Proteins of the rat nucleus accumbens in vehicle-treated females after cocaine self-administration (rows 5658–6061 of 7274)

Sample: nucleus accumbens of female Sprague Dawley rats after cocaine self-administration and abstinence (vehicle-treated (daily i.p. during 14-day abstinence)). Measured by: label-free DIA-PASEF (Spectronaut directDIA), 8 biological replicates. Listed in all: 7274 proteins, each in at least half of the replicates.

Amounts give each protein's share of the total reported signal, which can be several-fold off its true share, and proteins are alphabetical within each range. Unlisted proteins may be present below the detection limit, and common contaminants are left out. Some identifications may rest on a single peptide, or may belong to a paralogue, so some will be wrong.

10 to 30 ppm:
AABR07021465.2; AABR07025010.1; Aars2; Abca1; Abhd17b; Abhd17c; Acap3; Actb; Acvr1c; Adam15; Adarb1; Adck1; Adck5; Adcy2; Adnp; Adss1; Ahctf1; Akap8; Aldh16a1; Als2; Amot; Ank3; Antkmt; Aplp2; Arhgef10; Arhgef6; Ark2n; Arl5a; Arnt2; Arpc1b.
Asf1a; Asic4; Atp11a; Atp11b; Atrnl1; B9d1; Bax; Bbs9; Bckdk; Bcl2l2; Bdh2; Bgn; Bicd1; Bin2a; Bpnt2; Brinp2; C1h11orf58; C2h1orf52; Ca3; Cacul1; Camkmt; Capn1; Caskin2; Cavin2; Ccdc28b; Ccdc32; Ccdc92; Cd163; Cd55; Cdc123.
Cdh12; Cdk5r2; Cdk7; Celf2; Cep104; Cfdp1; Ciao1; Cmtm5; Cnn1; Cnnm4; Cnot10; Cog1; Cog7; Col1a2; Cox11; Crip1; Crocc2; Crtc2; Cst6; Cstf3; Cuedc1; Cux1; Cx3cl1; Cyb5d2; Cyp20a1; Cyp4x1; Dab1; Dact3; Dars2; Ddx23.
Degs1; Dennd5b; Derl1; Derl2; Derpc; Dffa; Dhfr; Dhps; Dhx36; Dnajc17; Dnajc24; Dnajc8; Dock11; Dpf1; Dph2; Dpy19l3; Dtd2; Dusp23; Eif4enif1; Elapor2; Elmod2; Enpp1; ENSRNOG00000062438; ENSRNOG00000067266; Entpd6; Entrep2; Epb42; Erbb4; Ercc1; Erf.
Ergic2; Erich5; Exd2; Exosc4; Exosc6; Ezh2; F13a1; F3; Fam117b; Fam8a1; Fbln1; Fbxl18; Fcgrt; Fer; Fgd1; Fggy; Fip1l1; Flrt3; Fmod; Fmr1; Foxg1; G6pc3; Gab2; Gabra5; Gan; Gas2l1; Gid4; Glrb; Golga5; Golt1b.
Gpaa1; Gpam; Gpatch11; Gpn2; Gramd1b; Grn; Gtf2e1; Guf1; Hcls1; Hdac4; Hhatl; Hmbs; Hmgn5; Hrg; Hsd11b1; Igfbp5; Ik; Il1rapl1; Ildr2; Ilvbl; Inpp5b; Insyn1; Ints11; Irf2bp1; Irgm; Itga1; Itgb2; Itpk1; Jph1; Kcnab1.
Kcnd3; Kcnh1; Kcnj3; Kctd1; Kctd5; Klhl40; Klhl5; Kti12; Larp7; Layn; Lgi2; Limd2; Limk1; Lims1; Lingo3; Lmo4; LOC100910754; LOC134485539; Lpcat2; Lrrc75a; Luc7l; Lyst; Lyz1; Lzts1; Map3k20; Map4k4; Mapk14; Megf8; Mfge8; Mllt11.
Mmd2; Mospd2; Mpdz; Mpv17l; Mrpl14; Mrps11; Mrps16; Mrps21; Mrps33; Mt-co3; Mtmr10; Mtrf1l; Mtss2; Mturn; Mul1; Myadml2; Nat8l; Ncbp2; Ncbp2as2; Ncoa1; Ndc1; Nek4; Nelfe; Neto2; Ngly1; Nif3l1; Nipbl; Npm3; Nrp1; Nsmf.
Nt5dc2; Ntrk1; Nubp2; Nxf1; Ogfod1; Or12k5; Oxa1l; RT1 class I histocompatibility antigen, AA alpha chain (P16391); P4htm; Pag1; Pals1; Paqr4; Pard6a; Parva; Pbp2; Pcdha3; Pcdhgc5; Pcif1; Pdcd4; Pde7b; Pdgfrb; Pds5b; Pdzd11; Pex11b; Phaf1; Phf14; Phlpp2; Pip4p2; Pisd; Pkhd1.
Pla2g15; Plaat3; Plekha1; Plekhb1; Plekhg1; Plekhg5; Plekhm2; Plxdc1; Polb; Polr2h; Pom121; Ppif; Ppip5k1; Prelid3a; Prex1; Prkch; Prpf4; Psmb10; Psme3ip1; Ptpn1; Pwp1; Pxk; Qrich1; Rab30; Rab3ip; Rabl3; Ramac; Rapgef1; Rcc1l; Reps2.
Retreg1; Rfx1; Ric8b; Rln3; Rnf2; Rnf220; Robo2; Rpa2; Rpia; Rpp25; Rprd2; Rps6ka1; Rpusd2; Rrs1; Samd8; Sbf2; Scamp2; Sdhaf1; Sdhaf2; Sema6d; Sergef; Serpinc1; Setd6; Sgce; Shroom3; Slc18a2; Slc25a31; Slc25a36; Slc35f3; Slc35f6.
Slc39a7; Slc4a1ap; Slco1c1; Smpd4; Snx25; Sowaha; Spast; Speg; Spock1; Spry3; Spta1; Ss18l1; Stambpl1; Stk38l; Tafa5; Tatdn3; Tbc1d19; Tbc1d4; Tcaim; Tep1; Tes; Tex2; Tfcp2; Tfip11; Tlcd4; Tle1; Tle3; Tlnrd1; Tm2d2; Tmed5.
Tmeff1; Tmem120a; Tmem130; Tmem132e; Tmem165; Tmem222; Tmem245; Tmem263; Tmem41b; Tmem43; Tnfaip8; Trmt1; Trmt5; Tspan33; Tspan4; Ttgn1; Txnrd3; Ubac2; Ubl7; Ulk3; Unc13c; Unc5d; Upf3b; Usp19; Uvrag; Vasp; Vhl; Vps13d; Vwa5b2; Wasf2.
Washc3; Wdsub1; Xpot; Xrcc5; Ydjc; Yif1b; Yme1l1; Yod1; Yrdc; Zc3h14; Zc3h7b; Zdbf2; Zfp512; Znf830.